# Sus scrofa CFAP45 – Cilia- and flagella-associated protein 45 [A0A480NP79]

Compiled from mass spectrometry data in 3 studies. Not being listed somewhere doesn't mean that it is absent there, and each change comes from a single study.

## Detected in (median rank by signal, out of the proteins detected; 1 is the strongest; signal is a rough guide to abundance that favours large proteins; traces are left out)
- sperm | rank 330 of 1700 (1 study)
- sperm | rank 440 of 1800 (1 study)
- endometrium | rank 3500 of 5100 (1 study)